# Homo sapiens RIF1 – Telomere-associated protein RIF1 (entries 1 to 270 of 1080)

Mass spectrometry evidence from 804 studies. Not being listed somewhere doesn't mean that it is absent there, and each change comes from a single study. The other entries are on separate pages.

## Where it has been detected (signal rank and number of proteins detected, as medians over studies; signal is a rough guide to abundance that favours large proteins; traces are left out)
* naive pluripotent stem cells | no. 69 of 4300 (1 study)
* cervical squamous cell carcinoma cells | no. 130 of 6300 (1 study)
* KBM-7 cells | no. 200 of 7500 (1 study)
* NALM-6 cells | no. 210 of 8100 (1 study)
* embryoid bodies | no. 200 of 7200 (1 study)
* embryonic stem cells | no. 220 of 7100 (6 studies, 110 to 2300)
* ovarian clear cell carcinoma cells | no. 240 of 6100 (1 study)
* MEL202 R625G-DEG cells | no. 270 of 7900 (1 study)
* OCI-Ly1 cells | no. 350 of 7900 (1 study)
* LM2 cells | no. 340 of 7400 (1 study)
* 1BR3-hTERT cells | no. 340 of 7400 (1 study)
* stem cell-derived cerebral organoids | no. 300 of 5600 (1 study)
* cultured breast cell line | no. 350 of 6900 (1 study)
* K029A cells | no. 350 of 6600 (1 study)
* NCI-H1568 cells | no. 370 of 7200 (1 study)
* MDA-MB-231-LM2 cells | no. 340 of 5600 (1 study)
* NCI-H929 cells | no. 420 of 8500 (1 study)
* RC-K8 cells | no. 410 of 7800 (1 study)
* D283 Med cells | no. 460 of 9600 (1 study)
* Ewing sarcoma cells | no. 400 of 7300 (1 study)
* SU.86.86 cells | no. 420 of 7900 (1 study)
* fibroblasts (Homo sapiens with Murine respirovirus) | no. 430 of 7300 (1 study)
* HaCaT cells (Homo sapiens with Human alphaherpesvirus 1) | no. 400 of 5800 (1 study)
* iPS cells | no. 310 of 3400 (5 studies, 220 to 2300)
* TIG-3 cells | no. 440 of 6700 (1 study)
* JJN-3 cells | no. 500 of 8400 (1 study)
* COR-L24 cells | no. 510 of 8500 (1 study)
* Huh7 cells (Homo sapiens with Severe acute respiratory syndrome coronavirus 2) | no. 500 of 7600 (1 study)
* BT-20 cells | no. 560 of 8100 (1 study)
* MOLT-4 cells | no. 480 of 5600 (2 studies, 470 to 490)
* 293T cells (Homo sapiens with Severe acute respiratory syndrome coronavirus 2) | no. 560 of 7600 (1 study)
* SNU-C5 cells (Homo sapiens with Escherichia coli) | no. 620 of 9100 (1 study)
* SNU-C5 cells | no. 620 of 8000 (1 study)
* A549 cells (Homo sapiens with Simian adenovirus Y25 with Severe acute respiratory syndrome coronavirus 2) | no. 560 of 6400 (1 study)
* A549 cells (Homo sapiens with Human adenovirus C serotype 5) | no. 570 of 5600 (1 study)
* osteosarcoma cells | no. 660 of 7100 (1 study)
* giant cell tumor of bone cells | no. 700 of 7000 (1 study)
* GP2d cells | no. 670 of 6200 (1 study)
* Flp-In T-REx 293 cells | no. 780 of 8300 (1 study)
* SF188 cells | no. 460 of 2800 (1 study)
* VM-Cub-1 cells | no. 440 of 2400 (1 study)
* U1 cells (Homo sapiens with Human immunodeficiency virus 1) | no. 720 of 6400 (1 study)
* SCC13 cells | no. 590 of 4400 (1 study)
* A673 cells | no. 730 of 5900 (2 studies, 340 to 1100)
* Huh7 cells (Homo sapiens with SARS coronavirus) | no. 770 of 6500 (1 study)
* cancer cell lines | no. 820 of 6900 (2 studies, 700 to 930)
* T2 cells | no. 680 of 4700 (1 study)
* HEL92.1.7 cells | no. 760 of 5800 (1 study)
* N/TERT-1 keratinocytes | no. 830 of 6900 (1 study)
* HT-1080 cells | no. 940 of 8200 (3 studies, 750 to 1900)
* KYSE-270 cells | no. 950 of 8300 (1 study)
* SK-MEL-2 cells | no. 850 of 6600 (1 study)
* A-498 cells | no. 910 of 7400 (1 study)
* pluripotent stem cells | no. 810 of 5600 (1 study)
* HCCLM3 cells | no. 820 of 5800 (1 study)
* Huh7 cells (Homo sapiens with MERS coronavirus) | no. 900 of 6900 (1 study)
* induced pluripotent stem cells | no. 930 of 7300 (18 studies, middle half 510 to 1200)
* fibroblasts (Homo sapiens with Human betaherpesvirus 5) | no. 910 of 6900 (1 study)
* HPAC cells | no. 870 of 6100 (1 study)
* testis | no. 840 of 5700 (1 study)
* HAP1 cells | no. 930 of 7100 (11 studies, middle half 200 to 1500)
* 451Lu cells | no. 710 of 4000 (1 study)
* SET-2 cells | no. 870 of 5900 (1 study)
* Panc 10.05 cells | no. 840 of 5500 (1 study)
* Ishikawa cells | no. 840 of 5400 (2 studies, 700 to 990)
* foreskin fibroblasts | no. 980 of 7200 (1 study)
* 1321N1 cells | no. 1200 of 11000 (1 study)
* MDA-MB-468 cells | no. 920 of 6200 (4 studies, 380 to 1200)
* KM12L4a cells | no. 880 of 5600 (1 study)
* A549-hACE2 cells (Homo sapiens with Severe acute respiratory syndrome coronavirus 2) | no. 980 of 6700 (1 study)
* LS1034 cells | no. 1100 of 7900 (1 study)
* gastric cancer cell lines | no. 1100 of 7500 (1 study)
* Ewing sarcoma xenograft tumors (Homo sapiens with Mus musculus) | no. 940 of 5600 (1 study)
* GSC456 glioblastoma stem cells | no. 1000 of 7000 (1 study)
* MCF7 and T47D cells | no. 1100 of 7400 (1 study)
* CHME3 cells | no. 770 of 3800 (1 study)
* RS4;11 cells | no. 960 of 5800 (1 study)
* SK-N-BE(2) cells (Homo sapiens with Human alphaherpesvirus 3) | no. 950 of 5600 (1 study)
* ARPE-19 cells | no. 1200 of 8300 (1 study)
* trophectoderm-like cells | no. 1200 of 8600 (1 study)
* TEX cells | no. 1000 of 6800 (1 study)
* NT2-D1 cells | no. 890 of 4800 (1 study)
* SIG-M5 cells | no. 990 of 5800 (1 study)
* HFFF-TERT fibroblasts (Homo sapiens with Vaccinia virus) | no. 1100 of 6900 (2 studies, 600 to 1600)
* TT cells | no. 1200 of 8100 (1 study)
* fibroblasts (Homo sapiens with human cytomegalovirus) | no. 1100 of 6600 (1 study)
* A549-hACE2 cells | no. 1100 of 6700 (1 study)
* HMC3 cells | no. 1200 of 8100 (2 studies, 1100 to 1300)
* IMR-32 cells | no. 750 of 3200 (1 study)
* Patu-T cells | no. 700 of 2800 (1 study)
* iPSC-derived neural cells | no. 1200 of 8300 (1 study)
* SEM cells | no. 1200 of 8100 (1 study)
* UT-7 cells | no. 1000 of 5900 (1 study)
* ChiPS4 cells | no. 840 of 3900 (1 study)
* KG-1 cells | no. 1100 of 6000 (1 study)
* renal proximal tubular epithelial cells (Homo sapiens with BK polyomavirus) | no. 1200 of 7500 (1 study)
* ML-2 cells | no. 1000 of 5800 (1 study)
* OMM2.3 cells | no. 790 of 3300 (1 study)
* LNCaP AI cells | no. 1100 of 6700 (1 study)
* Hep3B2.1-7 cells | no. 1100 of 6600 (1 study)
* T-ALL cells | no. 970 of 4800 (2 studies, 880 to 1100)
* Mast97 cells | no. 1300 of 8700 (1 study)
* 293T cells | no. 1000 of 5400 (2 studies, 530 to 1600)
* RKO cells | no. 1100 of 5900 (7 studies, 290 to 2000)
* U937 cells | no. 1100 of 5400 (6 studies, 280 to 1800)
* OV231 cells | no. 1200 of 7200 (1 study)
* SW1990 cells | no. 1200 of 7000 (1 study)
* PLB-985 cells | no. 1100 of 5900 (1 study)
* SKM-1 cells | no. 1100 of 6000 (1 study)
* HFFF-TERT fibroblasts | no. 1200 of 6900 (2 studies, 670 to 1800)
* LS180 cells | no. 1600 of 11000 (1 study)
* HL-60 cells | no. 1100 of 5500 (4 studies, 280 to 1200)
* urothelial cells (Homo sapiens with BK polyomavirus) | no. 1300 of 7500 (1 study)
* HLE-B3 cells | no. 1100 of 4600 (1 study)
* SNU-423 cells | no. 1300 of 6600 (1 study)
* tumor pericytes | no. 1200 of 5600 (1 study)
* BeWo b30 cells | no. 1000 of 4000 (1 study)
* PL-21 cells | no. 1200 of 5700 (1 study)
* renal proximal tubular epithelial cells | no. 1400 of 7500 (1 study)
* urothelial cells | no. 1400 of 7500 (1 study)
* PEO1 cells | no. 1300 of 6300 (1 study)
* Merkel cell carcinoma xenograft tumor (Homo sapiens with Mus musculus) | no. 1700 of 11000 (1 study)
* HFFF-TERT fibroblasts (Homo sapiens with Human betaherpesvirus 5) | no. 1300 of 7000 (2 studies, 1300 to 1400)
* bone marrow mesenchymal stem cells | no. 1400 of 7100 (1 study)
* SK-MEL-28 cells | no. 1700 of 11000 (1 study)
* CHP-212 cells | no. 710 of 1900 (1 study)
* iPSC-derived cardiomyocyte differentiation culture | no. 1100 of 4400 (1 study)
* A549 cells (Homo sapiens with Influenza B virus) | no. 1200 of 5300 (1 study)
* cultured cancer cells | no. 1500 of 8300 (1 study)
* WaGa cells (Homo sapiens with Merkel cell polyomavirus) | no. 1100 of 4200 (1 study)
* MKL-1 cells (Homo sapiens with Merkel cell polyomavirus) | no. 1100 of 3900 (1 study)
* OCI-AML5 cells | no. 1300 of 5900 (1 study)
* Expi293F cells | no. 1000 of 3400 (1 study)
* U-87 MG cells | no. 1500 of 7400 (3 studies, 1000 to 1800)
* T-REx-293 cells | no. 1400 of 7100 (2 studies, 1300 to 1600)
* NB1 cells | no. 1600 of 8300 (2 studies, 450 to 2700)
* HaCaT cells | no. 1600 of 8400 (3 studies, 380 to 3700)
* EOL-1 cells | no. 1300 of 5900 (1 study)
* neuroblastoma cells | no. 1100 of 3800 (1 study)
* Caco-2 cells | no. 1300 of 5200 (5 studies, 1200 to 3200)
* Mono-Mac-6 cells | no. 1400 of 6000 (1 study)
* OE33 cells | no. 1200 of 4600 (2 studies, 990 to 1400)
* KG-1a cells | no. 1400 of 6000 (1 study)
* MAST109 cells | no. 1600 of 8700 (1 study)
* CD4+ T cells | no. 1500 of 7700 (2 studies, 830 to 2300)
* MD55A3 cells | no. 1500 of 7700 (1 study)
* Caco-2 cells (Homo sapiens with Severe acute respiratory syndrome coronavirus 2) | no. 1300 of 5100 (4 studies, 970 to 1300)
* KM12 cells | no. 1300 of 5500 (2 studies, 1000 to 1600)
* RPMI-8226 cells | no. 1400 of 6200 (2 studies, 1100 to 1700)
* SW480 and SW620 cells | no. 1100 of 3700 (1 study)
* OCI cells | no. 960 of 2900 (1 study)
* MM6 cells | no. 1400 of 5900 (1 study)
* HEK293 cells | no. 1400 of 6000 (44 studies, middle half 1100 to 1900)
* HBLAK cells | no. 900 of 2400 (1 study)
* OV81.2 cells | no. 1500 of 7200 (1 study)
* KCNR cells | no. 1700 of 8700 (1 study)
* A549-ACE2 cells | no. 1400 of 5700 (3 studies, 300 to 3200)
* UM-UC-3 cells | no. 1200 of 4100 (2 studies, 740 to 1700)
* OCI-AML2 cells | no. 1400 of 5200 (2 studies, 1200 to 1500)
* A549 cells (Homo sapiens with Influenza A virus) | no. 1600 of 7100 (4 studies, 460 to 3300)
* SW1710 cells | no. 940 of 2500 (1 study)
* SUM159PT cells | no. 1400 of 5600 (5 studies, 490 to 3500)
* RT-112 cells | no. 950 of 2600 (1 study)
* OCI-AML3 cells | no. 1400 of 5200 (2 studies, 1200 to 1500)
* PeTa cells | no. 1200 of 3700 (1 study)
* LM3 cells | no. 1400 of 5300 (1 study)
* A549-ACE2 cells (Homo sapiens with Severe acute respiratory syndrome coronavirus 2) | no. 1400 of 5700 (3 studies, 370 to 3300)
* osteoblasts | no. 1600 of 7100 (1 study)
* CD34+ hematopoietic stem/progenitor cells | no. 1600 of 7000 (1 study)
* ME-1 cells | no. 1500 of 5800 (1 study)
* K562 cells | no. 1500 of 6100 (21 studies, middle half 760 to 2000)
* hESC-derived organoids | no. 1700 of 7200 (1 study)
* HEL cells | no. 1500 of 5500 (1 study)
* Hs 578T cells | no. 1500 of 5600 (2 studies, 1300 to 1700)
* AC16 cells (Homo sapiens with Severe acute respiratory syndrome coronavirus 2) | no. 1300 of 4400 (1 study)
* HSMM-C3 cells | no. 1300 of 4100 (1 study)
* HEK293T cells | no. 1500 of 5600 (39 studies, middle half 870 to 2000)
* WM239A cells | no. 1700 of 7200 (1 study)
* blastocyst | no. 1500 of 5800 (1 study)
* SCaBER cells | no. 1500 of 5400 (1 study)
* fibroblasts | no. 1800 of 7300 (3 studies, 440 to 2100)
* C-28/I2 cells | no. 1300 of 3800 (1 study)
* CD8+ CAR-T cells | no. 1600 of 6400 (1 study)
* iPSC-derived cardiac cells | no. 1700 of 6800 (1 study)
* SW620 cells | no. 1700 of 6500 (5 studies, 1200 to 3000)
* colorectal cancer organoids | no. 1700 of 6300 (2 studies, 1300 to 2000)
* HD-MB03 cells | no. 1400 of 4300 (2 studies, 650 to 2100)
* SD-1 cells | no. 1600 of 5700 (1 study)
* MIA PaCa-2 cells | no. 1600 of 6100 (8 studies, middle half 790 to 2500)
* low-grade serous ovarian cancer cells | no. 1200 of 3400 (1 study)
* AsPC-1 cells | no. 1500 of 5300 (2 studies, 1200 to 1900)
* iPSC-derived cardiomyocytes | no. 2000 of 8600 (2 studies, 1800 to 2100)
* NB4 cells | no. 1500 of 4900 (2 studies, 860 to 2100)
* SiHa cells (Homo sapiens with Human papillomavirus type 16) | no. 1300 of 3900 (1 study)
* RH36 cells | no. 1400 of 4300 (1 study)
* Jurkat cells | no. 1600 of 5900 (18 studies, middle half 1100 to 2100)
* acute myeloid leukemia cells | no. 1400 of 4300 (1 study)
* OVCAR-8 cells | no. 1700 of 6300 (2 studies, 1200 to 2300)
* AML cells | no. 1600 of 5800 (2 studies, 220 to 3100)
* SW480 cells | no. 1800 of 6900 (7 studies, 1000 to 2600)
* A549 cells | no. 1700 of 6400 (25 studies, middle half 810 to 2800)
* intestinal epithelial cell monolayers | no. 1600 of 5500 (1 study)
* OVCAR-3 cells | no. 2100 of 8700 (2 studies, 1000 to 3100)
* Kasumi-1 cells | no. 1500 of 4500 (3 studies, 720 to 1600)
* Calu-3 cells (Homo sapiens with Severe acute respiratory syndrome coronavirus 2) | no. 1900 of 7400 (4 studies, 440 to 3000)
* HFFF-TERT fibroblasts (Homo sapiens with human cytomegalovirus) | no. 1700 of 5800 (1 study)
* MDA-MB-435 cells | no. 1000 of 2000 (1 study)
* Calu-3 cells | no. 1900 of 7400 (2 studies, 840 to 3000)
* H460 cells | no. 1600 of 4800 (2 studies, 1300 to 1800)
* KMS-34 cells | no. 1600 of 4700 (1 study)
* pancreatic stellate cells | no. 1500 of 4200 (1 study)
* MOLM-13 cells | no. 2000 of 7600 (2 studies, 1500 to 2500)
* iPSC-derived neuronal cells | no. 2000 of 7600 (1 study)
* HPB-ALL cells | no. 1300 of 3200 (1 study)
* kidney tubular epithelial cells | no. 2200 of 9200 (1 study)
* skeletal muscle fibers | no. 1300 of 3200 (1 study)
* SK-BR-3 cells | no. 1800 of 5600 (3 studies, 520 to 2200)
* BT-549 cells | no. 2000 of 7000 (3 studies, 1800 to 2500)
* JeKo-1 cells | no. 1800 of 5500 (1 study)
* SKOV3-IP1 cells | no. 1900 of 6300 (1 study)
* OECM-1 cells | no. 2000 of 6700 (1 study)
* H9 embryonic stem cells | no. 1600 of 4600 (1 study)
* THP-1 cells | no. 1800 of 5900 (13 studies, middle half 870 to 2100)
* trophoblast stem cells | no. 1600 of 4400 (1 study)
* vertebra bone marrow | no. 1800 of 5400 (1 study)
* SK-N-BE(2) cells | no. 2000 of 6600 (2 studies, 760 to 3100)
* H441 cells | no. 2100 of 7600 (3 studies, 1500 to 3200)
* SK-MEL-147 cells | no. 2200 of 8000 (1 study)
* U2OS cells | no. 2000 of 6600 (13 studies, middle half 1400 to 3000)
* P12-ICHIKAWA cells | no. 1400 of 3300 (1 study)
* HEK293T cells (Homo sapiens with Severe acute respiratory syndrome coronavirus 2) | no. 1800 of 5200 (1 study)
* NBL-S cells | no. 1600 of 3900 (1 study)
* MDA-MB-231 cells | no. 1900 of 5700 (23 studies, middle half 1000 to 2100)
* 22Rv1 cells | no. 1800 of 5100 (7 studies, 1000 to 3200)
* hTERT RPE-1 cells | no. 2200 of 7800 (2 studies, 910 to 3600)
* CCRF-CEM cells | no. 1500 of 3600 (1 study)
* HEK293 Flp-In cells | no. 2300 of 8400 (1 study)
* BLM cells | no. 2200 of 7700 (1 study)
* triple-negative breast cancer cells | no. 1200 of 2300 (1 study)
* HFFF2 cells (Homo sapiens with Human betaherpesvirus 5) | no. 2100 of 6800 (1 study)
* HK-2 cells (Homo sapiens with Severe acute respiratory syndrome coronavirus 2) | no. 1700 of 4300 (1 study)
* HUVEC-CS cells | no. 2000 of 5900 (1 study)
* Flp-In 293 cells | no. 2300 of 7700 (1 study)
* LS174T cells | no. 1800 of 4700 (2 studies, 1300 to 2300)
* DKFZ-BT66 cells | no. 2000 of 5700 (1 study)
* bladder cancer cell lines | no. 1800 of 4900 (1 study)
* VL-17A cells | no. 2100 of 6100 (1 study)
* H4 cells | no. 1900 of 5100 (1 study)
* SH-SY5Y cells | no. 2300 of 7500 (12 studies, middle half 1400 to 3000)
* H1299 cells | no. 2300 of 7500 (2 studies, 1200 to 3400)
* glioma stem cells | no. 2300 of 7000 (3 studies, 1600 to 2900)
* neural stem cells | no. 2500 of 8400 (2 studies, 2400 to 2600)
* MCF-7 cells | no. 2200 of 6400 (19 studies, middle half 1200 to 2500)
* NLF cells | no. 1600 of 3600 (1 study)
* THP-1 cells (Homo sapiens with Semliki Forest virus) | no. 1900 of 4900 (1 study)
* VCaP cells | no. 2200 of 6300 (2 studies, 1500 to 2800)
* RMG-1 cells | no. 1400 of 2500 (1 study)
* HCT116 cells | no. 2100 of 5900 (26 studies, middle half 1200 to 2800)
* 1411H cells | no. 1300 of 2100 (1 study)
* luminal progenitor cells | no. 2100 of 5800 (1 study)
* CuFi-5 cells | no. 1700 of 3700 (1 study)
* glioblastoma cells | no. 2100 of 5400 (4 studies, 640 to 3400)
* 2102Ep cells | no. 1600 of 3200 (1 study)
* induced neurons | no. 2500 of 7800 (2 studies, 1200 to 3800)
* 143B cells | no. 1900 of 4500 (1 study)
* lymphoma cell lines | no. 2700 of 9100 (1 study)
* CD34+ bone marrow cells | no. 1800 of 4100 (1 study)
* LN-229 cells | no. 1500 of 2900 (1 study)
* bone marrow plasma cells | no. 2200 of 5900 (1 study)
* choroid plexus organoids | no. 2300 of 6300 (1 study)